# CHLRE_13g566650v5 – Long-chain-fatty-acid--CoA ligase in Chlamydomonas reinhardtii

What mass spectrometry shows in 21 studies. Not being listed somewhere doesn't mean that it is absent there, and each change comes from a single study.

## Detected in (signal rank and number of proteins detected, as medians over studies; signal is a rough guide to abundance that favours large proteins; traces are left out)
* cultured cells — no. 370 of 2400 (16 studies, middle half 320 to 480)

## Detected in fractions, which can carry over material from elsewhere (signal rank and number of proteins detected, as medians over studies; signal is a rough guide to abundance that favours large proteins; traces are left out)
* cultured cells, lipid droplets — no. 10 of 390 (1 study)
* thylakoids, BN-PAGE gel region — no. 83 of 820 (1 study)
* cultured cells, thylakoids — no. 230 of 2200 (1 study)
* cultured cells, membranes — no. 220 of 1800 (1 study)
* cultured cells, extracellular vesicles — no. 220 of 1400 (1 study)
* cultured cells, thylakoid membranes — no. 270 of 1300 (1 study)